# B4DWB5 (cDNA FLJ53931, highly similar to Bifunctional 3'-phosphoadenosine5'-phosphosulfate synthetase 2), Homo sapiens

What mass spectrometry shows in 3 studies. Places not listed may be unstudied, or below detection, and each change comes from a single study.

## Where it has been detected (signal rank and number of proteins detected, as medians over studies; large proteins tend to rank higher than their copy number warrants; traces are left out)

- liver microtissues	rank 250 of 1300 (1 study)
- gingival fibroblasts (Homo sapiens with Human alphaherpesvirus 1)	rank 920 of 5200 (1 study)
- breast	rank 3500 of 7300 (1 study)

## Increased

- triple-negative breast tumor vs matched adjacent non-tumor tissue, in surgically resected breast tissue from patients with triple-negative breast cancer: 2.1-fold (n=9)